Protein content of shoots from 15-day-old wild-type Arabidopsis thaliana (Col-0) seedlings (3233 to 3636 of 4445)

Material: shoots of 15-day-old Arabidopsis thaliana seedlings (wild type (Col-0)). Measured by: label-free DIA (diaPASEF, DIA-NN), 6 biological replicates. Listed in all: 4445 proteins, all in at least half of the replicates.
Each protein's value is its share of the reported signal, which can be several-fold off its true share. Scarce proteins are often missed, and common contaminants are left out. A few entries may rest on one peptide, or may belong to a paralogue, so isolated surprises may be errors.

Embryogenesis-like protein (EML): 24 ppm; Serine/arginine-rich SC35-like splicing factor SCL30 (SCL30): 24 ppm; Methylthioribose kinase (MTK): 24 ppm; Thioredoxin domain-containing protein 9 homolog (At2g18990): 24 ppm; Expansin-A3 (EXPA3): 24 ppm; Glucuronokinase 1 (GLCAK1): 24 ppm; Choline/ethanolaminephosphotransferase 1 (AAPT1): 24 ppm; Calcium-transporting ATPase 4, endoplasmic reticulum-type (ECA4): 24 ppm; Xyloglucan 6-xylosyltransferase 2 (XXT2): 24 ppm; Heme-binding-like protein At3g10130, chloroplastic (At3g10130): 24 ppm; Cleavage and polyadenylation specificity factor subunit 3-I (CPSF73-I): 24 ppm; Mitochondrial import inner membrane translocase subunit TIM44-2 (TIM44-2): 24 ppm; Flavin-containing monooxygenase FMO GS-OX3 (FMOGS-OX3): 24 ppm; 5-formyltetrahydrofolate cyclo-ligase, mitochondrial (5FCL): 24 ppm; Inositol polyphosphate multikinase alpha (IPK2a): 24 ppm; Dehydrogenase/reductase SDR family member FEY (FEY): 24 ppm; Bet1-like SNARE 1-1 (BET11): 24 ppm; Trafficking protein particle complex II-specific subunit 120 homolog (TRS120): 24 ppm; Beta-glucosidase 13 (BGLU13): 24 ppm, detected in 5 of 6; Small ribosomal subunit protein mL104 (rPPR9) (PNM1): 24 ppm; Transmembrane emp24 domain-containing protein p24delta10 (At1g69460): 24 ppm; Sucrose transport protein SUC1 (SUC1/SUC5): 24 ppm; Aspartyl protease family protein At5g10770 (At5g10770): 24 ppm; Lon protease homolog 1, mitochondrial (LON1): 24 ppm; SNF1-related protein kinase regulatory subunit beta-1 (KINB1): 24 ppm; Class V chitinase (ChiC): 24 ppm; Serine/threonine-protein kinase STY13 (STY13): 24 ppm.
Protein IQ-DOMAIN 28 (IQD28): 24 ppm; Protein DETOXIFICATION 46, chloroplastic (DTX46): 24 ppm; 3-dehydrosphinganine reductase TSC10A (TSC10A): 24 ppm; B3 domain-containing transcription factor VRN1 (VRN1): 24 ppm; Ubiquitin-conjugating enzyme E2 variant 1C (UEV1C): 24 ppm; Vacuolar protein sorting-associated protein 51 homolog (VPS51): 24 ppm; DnaJ protein ERDJ3B (ERDJ3B): 24 ppm; Indole-3-acetic acid-amido synthetase GH3.17 (GH3.17): 24 ppm; Uncharacterized aarF domain-containing protein kinase At5g05200, chloroplastic (At5g05200): 24 ppm; Peptidyl-prolyl cis-trans isomerase CYP71 (CYP71): 24 ppm; Signal peptidase complex subunit 3B (At5g27430): 24 ppm; 15-cis-zeta-carotene isomerase, chloroplastic (Z-ISO): 24 ppm; Trifunctional UDP-glucose 4,6-dehydratase/UDP-4-keto-6-deoxy-D-glucose 3,5-epimerase/UDP-4-keto-L-rhamnose-reductase RHM3 (RHM3): 23 ppm; Subtilisin-like protease SBT1.2 (SBT1.2): 23 ppm; TPR repeat-containing thioredoxin TDX (TDX): 23 ppm; Probable xyloglucan 6-xylosyltransferase 5 (XXT5): 23 ppm; Probable enoyl-CoA hydratase 2, mitochondrial (At4g16800): 23 ppm; Transcription termination factor MTERF4, chloroplastic (MTERF4): 23 ppm; Vacuolar protein sorting-associated protein 54, chloroplastic (VPS54): 23 ppm; Beta-galactosidase 5 (BGAL5): 23 ppm; Kinesin-like protein KIN-UA (KINUA): 23 ppm; Organelle RRM domain-containing protein 2, mitochondrial (ORRM2): 23 ppm; ABC transporter G family member 20 (ABCG20): 23 ppm; Cyclic phosphodiesterase (At4g18930): 23 ppm, detected in 5 of 6; SUMO-activating enzyme subunit 2 (SAE2): 23 ppm; MA3 DOMAIN-CONTAINING TRANSLATION REGULATORY FACTOR 1 (MRF1): 23 ppm; Nuclear pore complex protein NUP98A (NUP98A): 23 ppm.
Ribonucleoside-diphosphate reductase small chain B (RNR2B/RNR2A/TSO2): 23 ppm; Vesicle-associated protein 1-3 (PVA13): 23 ppm; Serine/threonine protein phosphatase 2A 57 kDa regulatory subunit B' kappa isoform (B'KAPPA): 23 ppm; Probable beta-1,3-galactosyltransferase 12 (B3GALT12): 23 ppm; External alternative NAD(P)H-ubiquinone oxidoreductase B1, mitochondrial (NDB1): 23 ppm, detected in 5 of 6; RNA polymerase II C-terminal domain phosphatase-like 1 (CPL1): 23 ppm, detected in 4 of 6; Rhomboid-like protein 15 (RBL15): 23 ppm; Myrosinase 5 (TGG5/TGG4): 23 ppm; Protein ORANGE-LIKE, chloroplastic (ORLIKE): 23 ppm; Nuclear pore complex protein NUP62 (NUP62): 23 ppm; Pentatricopeptide repeat-containing protein At4g01990, mitochondrial (At4g01990): 23 ppm, detected in 4 of 6; Uncharacterized protein At5g50100, chloroplastic (At5g50100): 23 ppm; Plant UBX domain-containing protein 5 (PUX5): 23 ppm; Coronatine-insensitive protein 1 (COI1): 23 ppm; DEAD-box ATP-dependent RNA helicase 50 (RH50): 23 ppm; Small ribosomal subunit protein mS75 (GCD1): 23 ppm; NifU-like protein 5, mitochondrial (NIFU5): 23 ppm; Vesicle transport v-SNARE 12 (VTI12): 23 ppm; ABC transporter G family member 40 (ABCG40): 23 ppm; Pentatricopeptide repeat-containing protein At3g06430, chloroplastic (EMB2750): 23 ppm; Phytochrome-associated serine/threonine-protein phosphatase 1 (FYPP1): 23 ppm; MICOS complex subunit MIC10 (MIC10): 23 ppm; Carbon catabolite repressor protein 4 homolog 3 (CCR4-3): 23 ppm; Vacuolar protein-sorting-associated protein 11 homolog (VPS11): 23 ppm; Proteasome subunit beta type-5-B (PBE2): 23 ppm; Protease Do-like 7 (DEGP7): 23 ppm; RING-box protein 1a (RBX1A): 23 ppm.
WPP domain-containing protein 1 (WPP1): 23 ppm; Fasciclin-like arabinogalactan protein 1 (FLA1): 23 ppm; Branched-chain-amino-acid aminotransferase-like protein 1 (At3g05190): 23 ppm, detected in 4 of 6; 26S proteasome regulatory subunit 10B homolog A (RPT4A): 23 ppm; Protein LIKE EARLY STARVATION, chloroplastic (LESV): 23 ppm; Peroxisomal isocitrate dehydrogenase [NADP] (ICDH): 23 ppm; High mobility group B protein 4 (HMGB4): 23 ppm; Protein STRICTOSIDINE SYNTHASE-LIKE 8 (SSL8): 22 ppm; NEDD8-activating enzyme E1 regulatory subunit AXR1 (AXR1): 22 ppm; Homeobox protein knotted-1-like 4 (KNAT4): 22 ppm; Protein STABILIZED1 (STA1): 22 ppm; Frataxin, mitochondrial (FH): 22 ppm; Protein TIC 100 (TIC100): 22 ppm; E3 UFM1-protein ligase 1 homolog (At3g46220): 22 ppm; Protein CONTINUOUS VASCULAR RING 1 (COV1/LCV1): 22 ppm; Uridine kinase-like protein 4 (UKL4): 22 ppm; Tryptophan synthase beta chain 2, chloroplastic (TSB2): 22 ppm; 12S seed storage protein CRB (CRB): 22 ppm; Polyadenylate-binding protein RBP47B (RBP47B): 22 ppm; ALBINO3-like protein 1, chloroplastic (ALB4): 22 ppm; Protein RETICULATA-RELATED 5, chloroplastic (RER5): 22 ppm; Peroxidase 47 (PER47): 22 ppm; Transport inhibitor response 1-like protein (At5g49980): 22 ppm; TOM1-like protein 3 (TOL3): 22 ppm; Calcium uniporter protein 2, mitochondrial (MCU2): 22 ppm; GDSL esterase/lipase At3g48460 (At3g48460): 22 ppm; Aspartic proteinase NANA, chloroplast (NANA): 22 ppm.
PRA1 family protein F3 (PRA1F3/PRA1F4): 22 ppm; Cytochrome P450 705A5 (CYP705A5): 22 ppm; NAC domain containing protein 50 (NAC050): 22 ppm; Probable starch synthase 4, chloroplastic/amyloplastic (SS4): 22 ppm; Peroxisome biogenesis protein 22 (PEX22): 22 ppm; Protein PEROXIN-4 (PEX4): 22 ppm; Calcium-dependent protein kinase 1 (CPK1): 22 ppm; Protein FREE1 (FREE1): 22 ppm; Protein GET4 (MDC12.19): 22 ppm; NADH-ubiquinone oxidoreductase chain 6 (ND6): 22 ppm; 3-ketoacyl-CoA synthase 5 (KCS5): 22 ppm, detected in 4 of 6; Gamma-glutamyl peptidase 3 (GGP3): 22 ppm; Small ribosomal subunit protein mS80 (rPPR6) (At3g02650): 22 ppm; Calcium-transporting ATPase 2, plasma membrane-type (ACA2): 22 ppm; Hydroxyproline O-arabinosyltransferase 1 (HPAT1): 22 ppm; Peroxidase 15 (PER15): 22 ppm; Probable inactive purple acid phosphatase 29 (PAP29): 22 ppm; AAA-ATPase At2g18193 (At2g18193): 22 ppm; Protein RER1B (RER1B): 22 ppm; Probable cysteine protease RD19C (RD19C): 22 ppm; DEAD-box ATP-dependent RNA helicase 8 (RH8): 22 ppm; Serine/threonine-protein kinase SRK2B (SRK2B): 22 ppm; Protein BOLA2 (BOLA2): 22 ppm; Cyclin-dependent kinase C-2 (CDKC-2): 22 ppm; CLP protease regulatory subunit CLPX2, mitochondrial (CLPX2): 22 ppm, detected in 5 of 6; Peroxidase 70 (PER70): 22 ppm; Dormancy-associated protein homolog 3 (At1g56220): 22 ppm.
Tyrosine--tRNA ligase 1, cytoplasmic (At2g33840): 22 ppm; Farnesylcysteine lyase (FCLY): 22 ppm; Tocopherol O-methyltransferase, chloroplastic (VTE4): 22 ppm; Acyl-CoA hydrolase 2 (ACH2): 22 ppm; Probable serine/threonine protein kinase IREH1 (IREH1): 22 ppm; Peroxidase 45 (PER45): 22 ppm; Linoleate 9S-lipoxygenase 1 (LOX1): 22 ppm; Nicotinate phosphoribosyltransferase 2 (NAPRT2): 22 ppm; DNA repair RAD52-like protein 1, mitochondrial (RAD52-1): 22 ppm; 7-hydroxymethyl chlorophyll a reductase, chloroplastic (HCAR): 22 ppm, detected in 5 of 6; Structural maintenance of chromosomes protein 4 (SMC4): 22 ppm; Rac-like GTP-binding protein ARAC11 (ARAC11/ARAC1/ARAC6): 22 ppm; Mitochondrial import inner membrane translocase subunit TIM23-2 (TIM23-2): 22 ppm; Putative pectinesterase/pectinesterase inhibitor 28 (PME28): 22 ppm; SH3 domain-containing protein 2 (SH3P2): 22 ppm; Prolyl 4-hydroxylase 2 (P4H2): 22 ppm; Disease resistance protein RML1A (RLM1A): 21 ppm; Histidine-containing phosphotransfer protein 2 (AHP2): 21 ppm; Serine/arginine-rich splicing factor RS2Z32 (RS2Z32): 21 ppm; IAA-amino acid hydrolase ILR1-like 4 (ILL4): 21 ppm; GCN5-related N-acetyltransferase 5, chloroplastic (GNAT5): 21 ppm; DNA topoisomerase 2 (TOP2): 21 ppm; Vesicle-associated membrane protein 711 (VAMP711): 21 ppm; Myosin-14 (XI-H): 21 ppm; DNA-directed RNA polymerase II subunit RPB1 (NRPB1): 21 ppm; Vacuolar protein sorting-associated protein 52 A (VPS52): 21 ppm; Protein disulfide-isomerase LQY1, chloroplastic (LQY1): 21 ppm.
Probable receptor-like protein kinase At2g21480 (At2g21480): 21 ppm; GDSL esterase/lipase At1g28580 (At1g28580): 21 ppm; Dirigent protein 13 (DIR13): 21 ppm; Uncharacterized membrane protein At1g16860 (At1g16860): 21 ppm; Probable aldo-keto reductase 2 (AGD2): 21 ppm; 1-aminocyclopropane-1-carboxylate oxidase 3 (At1g12010): 21 ppm; Vacuolar protein sorting-associated protein 53 A (VPS53): 21 ppm; Zinc finger CCCH domain-containing protein 24 (At2g28450): 21 ppm; Protein-ribulosamine 3-kinase, chloroplastic (At3g61080): 21 ppm; Leucine-rich repeat extensin-like protein 4 (LRX4): 21 ppm, detected in 5 of 6; Peptidyl-prolyl cis-trans isomerase PASTICCINO1 (PAS1): 21 ppm; Plant UBX domain-containing protein 7 (PUX7): 21 ppm; Peroxisomal nicotinamide adenine dinucleotide carrier (PXN): 21 ppm; Subtilisin-like protease SBT3.15 (SBT3.15): 21 ppm; Geranylgeranyl transferase type-2 subunit beta 1 (RGTB1): 21 ppm; [Pyruvate dehydrogenase (acetyl-transferring)] kinase, mitochondrial (PDK): 21 ppm; Delta(8)-fatty-acid desaturase 1 (SLD1): 21 ppm, detected in 5 of 6; Deaminated glutathione amidase, chloroplastic/cytosolic (NLP2): 21 ppm; Eukaryotic translation initiation factor 4B1 (EIF4B1): 21 ppm; Histone deacetylase HDT4 (HDT4): 21 ppm; Vacuolar protein sorting-associated protein 32 homolog 2 (VPS32.2): 21 ppm; Probable acyl-CoA dehydrogenase IBR3 (IBR3): 21 ppm; Serine acetyltransferase 3, mitochondrial (SAT3): 21 ppm; WD repeat-containing protein 55 (WDR55): 21 ppm; Cyclin-dependent kinase F-1 (CDKF-1): 20 ppm; Alpha-mannosidase 2 (GMII): 20 ppm; Sm-like protein LSM4 (LSM4): 20 ppm.
Small ribosomal subunit protein uS11m (NFD3): 20 ppm; Probable glutathione peroxidase 3, mitochondrial (GPX3): 20 ppm; Replication protein A 32 kDa subunit A (RPA2A): 20 ppm; Fasciclin-like arabinogalactan protein 2 (FLA2): 20 ppm; Calcium-dependent protein kinase 4 (CPK4): 20 ppm; Electron transfer flavoprotein subunit beta, mitochondrial (ETFB): 20 ppm; Protein VACUOLELESS1 (VCL1): 20 ppm; Putative myrosinase 6 (TGG6): 20 ppm; Casein kinase 1-like protein 5 (CKL5): 20 ppm; Bifunctional phosphatase IMPL2, chloroplastic (HISN7): 20 ppm; Rab escort protein 1 (REP): 20 ppm; Double-stranded RNA-binding protein 1 (DRB1): 20 ppm; Protein S-acyltransferase 24 (PAT24): 20 ppm; CBL-interacting serine/threonine-protein kinase 8 (CIPK8): 20 ppm; Ubiquitin carboxyl-terminal hydrolase 24 (UBP24): 20 ppm, detected in 4 of 6; ABC transporter D family member 1 (ABCD1): 20 ppm; Ubiquinol oxidase 1a, mitochondrial (AOX1A): 20 ppm; Probable manganese-transporting ATPase PDR2 (PDR2): 20 ppm; Inositol hexakisphosphate and diphosphoinositol-pentakisphosphate kinase VIP2 (VIP2): 20 ppm; Protein BONZAI 2 (BON2): 20 ppm; Nucleosome assembly protein 1;3 (NAP1;3): 20 ppm; Ubiquitin-conjugating enzyme E2 13 (UBC13): 20 ppm; Protein unc-13 homolog (PATROL1): 20 ppm; BEACH domain-containing protein C2 (BCHC2): 20 ppm; Interactor of constitutive active ROPs 2, chloroplastic (ICR2): 20 ppm; Adenylyl-sulfate kinase 2, chloroplastic (APK2): 20 ppm; Vacuolar protein sorting-associated protein 20 homolog 2 (VPS20.2): 20 ppm.
UDP-glycosyltransferase 87A1 (UGT87A1): 20 ppm; Serine/threonine-protein kinase BSK2 (BSK2): 20 ppm; Anamorsin homolog (At5g18400): 20 ppm; Zinc finger CCCH domain-containing protein 64 (At5g56900): 20 ppm; Ornithine aminotransferase, mitochondrial (DELTA-OAT): 20 ppm; ADP-ribosylation factor GTPase-activating protein AGD3 (AGD3): 20 ppm; Myosin-9 (XI-C): 20 ppm; Ubiquitin-conjugating enzyme E2 1 (UBC1): 20 ppm; Spermine synthase (SPMS): 20 ppm; Transmembrane emp24 domain-containing protein p24delta3 (At1g09580): 20 ppm, detected in 5 of 6; Pentatricopeptide repeat-containing protein At3g13150 (At3g13150): 20 ppm; 16 kDa phloem protein 2 (PP16-2): 20 ppm; Mitogen-activated protein kinase 8 (MPK8): 20 ppm; Ascorbate transporter, chloroplastic (PHT4;4): 20 ppm; Transcription elongation factor TFIIS (TFIIS): 20 ppm; Mitogen-activated protein kinase 19 (MPK19): 20 ppm; Transcription termination factor MTERF8, chloroplastic (MTERF8): 20 ppm; SNF1-related protein kinase regulatory subunit beta-2 (KINB2): 20 ppm; Protein RAE1 (RAE1): 20 ppm; CLP protease regulatory subunit CLPX1, mitochondrial (CLPX1): 20 ppm; Transcription factor MAMYB (MAMYB): 20 ppm; Peptide methionine sulfoxide reductase A3 (MSRA3): 20 ppm; Phosphatidylinositol 4-kinase alpha 1 (PI4KA1): 20 ppm; Glucose-6-phosphate 1-dehydrogenase 6, cytoplasmic (G6PD6): 20 ppm; Brefeldin A-inhibited guanine nucleotide-exchange protein 1 (BIG1): 20 ppm; Peroxidase 69 (PER69): 20 ppm; SH3 domain-containing protein 3 (SH3P3): 20 ppm.
CCG-binding protein 1 (MEE14): 20 ppm; Basic endochitinase B (CHI-B): 19 ppm; Inactive GDSL esterase/lipase-like protein 25 (MVP1): 19 ppm; Probable acyl-activating enzyme 5, peroxisomal (AAE5): 19 ppm; Probable methyltransferase PMT21 (ERD3): 19 ppm; Beta-glucosidase 8 (BGLU8): 19 ppm; Large ribosomal subunit protein mL101 (rPPR4) (At1g60770): 19 ppm; Histone deacetylase 15 (HDA15): 19 ppm; Protein transport protein SEC23 E (SEC23E): 19 ppm; Large ribosomal subunit protein uL13x (RPL13AC): 19 ppm; Acyl-coenzyme A oxidase 2, peroxisomal (ACX2): 19 ppm; Protein CLP1 homolog (CLPS3): 19 ppm; Protein MULTIPLE CHLOROPLAST DIVISION SITE 1 (MCD1): 19 ppm; Isoamylase 1, chloroplastic (ISA1): 19 ppm; Cytidine deaminase 1 (CDA1): 19 ppm; Multiple C2 domain and transmembrane region protein 6 (MCTP6): 19 ppm; Cytochrome B5 isoform C (CYTB5-C): 19 ppm; CBL-interacting serine/threonine-protein kinase 23 (CIPK23): 19 ppm; Thioredoxin H9 (TRX9): 19 ppm; Patatin-like protein 1 (PLP1): 19 ppm; IAA-amino acid hydrolase ILR1-like 2 (ILL2): 19 ppm; SNF1-related protein kinase catalytic subunit alpha KIN11 (KIN11): 19 ppm; Histone deacetylase 5 (HDA5): 19 ppm; Nuclear-pore anchor (NUA): 19 ppm; Phenylcoumaran benzylic ether reductase 1 (PCBER1): 19 ppm; External alternative NAD(P)H-ubiquinone oxidoreductase B2, mitochondrial (NDB2): 19 ppm; Vacuolar protein sorting-associated protein 26B (VPS26B): 19 ppm.
Nuclear pore complex protein NUP93A (NUP93A): 19 ppm; Protein ELC (ELC): 19 ppm; Small ribosomal subunit protein uS4y (RPS9C): 19 ppm; Mitotic checkpoint protein BUB3.1 (BUB3.1): 19 ppm; Cyclase-like protein 2 (CYCLASE2): 19 ppm; Cytochrome b-c1 complex subunit 10, mitochondrial (UCRY): 19 ppm, detected in 5 of 6; Probable xyloglucan endotransglucosylase/hydrolase protein 32 (XTH32): 19 ppm; Protein VASCULAR ASSOCIATED DEATH 1, chloroplastic (VAD1): 19 ppm; 3',5'-bisphosphate nucleotidase AHL (AHL): 19 ppm; Hevein-like preproprotein (HEL): 19 ppm; Jasmonoyl--L-amino acid synthetase JAR1 (JAR1): 19 ppm; Histone H2B.4 (At2g37470): 19 ppm; Protein BOLA1, chloroplastic (BOLA1): 19 ppm; Zinc finger CCCH domain-containing protein 36 (At3g12130): 19 ppm; Beta-galactosidase 3 (BGAL3): 19 ppm; Conserved oligomeric Golgi complex subunit 4 (COG4): 19 ppm; Vesicle-associated protein 2-1 (PVA21): 19 ppm; Aldehyde dehydrogenase family 2 member B7, mitochondrial (ALDH2B7): 19 ppm; Putative clathrin assembly protein At2g25430 (At2g25430): 19 ppm; S-sulfo-L-cysteine synthase (O-acetyl-L-serine-dependent), chloroplastic (CS26): 19 ppm; Vacuolar sorting protein 18 (VPS18): 19 ppm; Uncharacterized protein At1g03900 (At1g03900): 19 ppm; Large ribosomal subunit protein uL30z (RPL7A): 19 ppm; Protein STRUBBELIG-RECEPTOR FAMILY 7 (SRF7): 19 ppm; Vacuolar protein sorting-associated protein 9A (VPS9A): 19 ppm; Probable small nuclear ribonucleoprotein F (At4g30220): 19 ppm; Xanthoxin dehydrogenase (ABA2): 19 ppm.
Defensin-like protein 204 (At3g05727): 19 ppm; Putative 4-hydroxy-4-methyl-2-oxoglutarate aldolase 3 (At5g56260): 19 ppm; Heat shock 70 kDa protein BIP3 (BIP3): 19 ppm; Protein MODIFIED TRANSPORT TO THE VACUOLE 1 (MTV1): 18 ppm; Equilibrative nucleotide transporter 1 (ENT1): 18 ppm; Vacuolar iron transporter homolog 2.1 (VTL5): 18 ppm, detected in 5 of 6; Multicopper oxidase LPR2 (LPR2): 18 ppm; Phenylalanine ammonia-lyase 3 (PAL3): 18 ppm; Plant intracellular Ras-group-related LRR protein 9 (PIRL9): 18 ppm; NADPH-dependent aldehyde reductase 2, chloroplastic (ChlADR2): 18 ppm; Nudix hydrolase 20, chloroplastic (NUDT20): 18 ppm; AT-hook motif nuclear-localized protein 4 (AHL4): 18 ppm; Nuclear pore complex protein NUP205 (NUP205): 18 ppm; Tubulin beta-1 chain (TUBB1): 18 ppm; Probable sucrose-phosphatase 3b (SPP3B): 18 ppm; DUF21 domain-containing protein At4g14230 (CBSDUF2): 18 ppm; PYK10-binding protein 2 (PBP2): 18 ppm; Aspartokinase 3, chloroplastic (AK3): 18 ppm; Alkaline/neutral invertase CINV2 (CINV2): 18 ppm; Protein TONNEAU 1a (TON1A): 18 ppm; Phytochromobilin:ferredoxin oxidoreductase, chloroplastic (HY2): 18 ppm; Amine oxidase [copper-containing] zeta, peroxisomal (CuAOzeta): 18 ppm; Adenylyltransferase and sulfurtransferase MOCS3 (MOCS3): 18 ppm; Probable membrane metalloprotease ARASP2, chloroplastic (ARASP2): 18 ppm; NAD kinase 2, chloroplastic (NADK2): 18 ppm; tRNA (guanine-N(7)-)-methyltransferase (At5g24840): 18 ppm; Vesicle-associated protein 4-1 (PVA41): 18 ppm.
Syntaxin-51 (SYP51): 18 ppm; Importin subunit alpha-6 (IMPA6): 18 ppm; Subtilisin-like protease SBT4.14 (SBT4.14): 18 ppm; Respiratory burst oxidase homolog protein D (RBOHD): 18 ppm, detected in 5 of 6; Amino acid transporter AVT1C (AVT1C): 18 ppm; Proteasome subunit alpha type-7-B (PAD2): 18 ppm; Serine carboxypeptidase-like 32 (SCPL32): 18 ppm; Serine carboxypeptidase-like 46 (SCPL46): 18 ppm; Protein PECTIC ARABINOGALACTAN SYNTHESIS-RELATED (PAGR): 18 ppm; Protein IQ-DOMAIN 29 (IQD29): 18 ppm; Cleavage and polyadenylation specificity factor subunit 2 (CPSF100): 18 ppm; Probable gamma-glutamyl hydrolase 3 (GGH3): 18 ppm; Protein CANDIDATE G-PROTEIN COUPLED RECEPTOR 7 (CAND7): 18 ppm; Expansin-A15 (EXPA15): 18 ppm, detected in 5 of 6; Pyridoxal 5'-phosphate synthase-like subunit PDX1.2 (PDX12): 18 ppm; Probable prolyl 4-hydroxylase 4 (P4H4): 18 ppm; Thiamine pyrophosphokinase 1 (TPK1): 18 ppm; Kinesin-like protein KIN-13B (KIN13B): 18 ppm; Flavonol synthase/flavanone 3-hydroxylase (FLS1): 18 ppm; Ribonuclease II, chloroplastic/mitochondrial (RNR1): 18 ppm; Histone-lysine N-methyltransferase ATXR2 (ATXR2): 18 ppm; DCC family protein At1g52590, chloroplastic (At1g52590): 18 ppm; PTI1-like tyrosine-protein kinase At3g15890 (At3g15890): 18 ppm; Protein BIIDXI (BDX): 18 ppm; Elongator complex protein 1 (ELP1): 18 ppm; Geranylgeranyl transferase type-2 subunit alpha 1 (RGTA1): 18 ppm; Probable methyltransferase PMT20 (At1g31850): 18 ppm.
Probable serine/threonine-protein kinase PBL8 (PBL8): 18 ppm, detected in 4 of 6; Glutamine--fructose-6-phosphate aminotransferase [isomerizing] 1 (GFAT1): 18 ppm; Phosphoribosylglycinamide formyltransferase, chloroplastic (PUR3): 18 ppm; Short-chain dehydrogenase reductase 4 (SDR4): 18 ppm; Polyadenylate-binding protein RBP47C (RBP47C): 18 ppm; Zinc protease PQQL-like (At5g56730): 18 ppm; U4/U6 small nuclear ribonucleoprotein Prp31 homolog (PRP31): 18 ppm; Eukaryotic translation initiation factor 5A-3 (ELF5A-3): 18 ppm; Choline/ethanolaminephosphotransferase 2 (AAPT2): 18 ppm; Inositol phosphorylceramide glucuronosyltransferase 1 (IPUT1): 18 ppm; Serine/threonine-protein kinase STY8 (STY8): 18 ppm; Proteinaceous RNase P 1, chloroplastic/mitochondrial (PRORP1): 18 ppm; GPN-loop GTPase QQT2 (QQT2): 18 ppm; bZIP transcription factor 16 (BZIP16): 17 ppm; Mitochondrial import receptor subunit TOM6 homolog (TOM6): 17 ppm; Probable methyltransferase At1g29790 (CLSC5): 17 ppm; Heparanase-like protein 1 (At5g07830): 17 ppm; Elongator complex protein 3 (HAG3): 17 ppm; Guanine nucleotide-binding protein subunit beta (GB1): 17 ppm; FKBP12-interacting protein of 37 kDa (FIP37): 17 ppm; Protein CELLULOSE SYNTHASE INTERACTIVE 3 (CSI3): 17 ppm; E3 ubiquitin-protein ligase CSU1 (CSU1): 17 ppm; Uncharacterized protein At2g39795, mitochondrial (At2g39795): 17 ppm; Long chain acyl-CoA synthetase 7, peroxisomal (LACS7): 17 ppm; Hydroxymethylglutaryl-CoA lyase, mitochondrial (HMGCL): 17 ppm; Heat shock 70 kDa protein 5 (HSP70-5): 17 ppm, detected in 5 of 6; UDP-glycosyltransferase 86A2 (UGT86A2): 17 ppm.
Vacuolar sorting protein 39 (VPS39): 17 ppm; Probable WRKY transcription factor 4 (WRKY4): 17 ppm; 2-oxoadipate dioxygenase/decarboxylase, chloroplastic (At1g07040): 17 ppm; V-type proton ATPase subunit G2 (VHA-G2): 17 ppm; Monogalactosyldiacylglycerol synthase 1, chloroplastic (MGD1): 17 ppm; Conserved oligomeric Golgi complex subunit 3 (COG3): 17 ppm; Reticulon-like protein B8 (RTNLB8): 17 ppm; Probable inactive lysine-specific demethylase JMJ19 (JMJ19): 17 ppm; Syntaxin-61 (SYP61): 17 ppm; Calmodulin-binding transcription activator 5 (CAMTA5): 17 ppm; Glutaredoxin-C1 (GRXC1): 17 ppm; Splicing factor U2af large subunit B (U2AF65B): 17 ppm; DENN domain and WD repeat-containing protein SCD1 (SCD1): 17 ppm; Protein LURP-one-related 12 (At3g15810): 17 ppm; Defensin-like protein 1 (PDF2.3): 17 ppm; Transcription factor TCP22 (TCP22): 17 ppm; Thioredoxin M3, chloroplastic (GAT1): 17 ppm; Phosphopantetheine adenylyltransferase (COAD): 17 ppm, detected in 3 of 6; Cysteine and histidine-rich domain-containing protein RAR1 (RAR1): 17 ppm; Berberine bridge enzyme-like 22 (FAD-OXR): 17 ppm; Flavin-containing monooxygenase FMO GS-OX1 (FMOGS-OX1): 17 ppm; Protein EDS1 (EDS1): 17 ppm; Elongation factor G-1, mitochondrial (MEFG1): 17 ppm; Transmembrane 9 superfamily member 4 (TMN4): 17 ppm, detected in 4 of 6; CDK5RAP3 protein homolog (At5g06830): 17 ppm; Phytanoyl-CoA dioxygenase (PAHX): 17 ppm.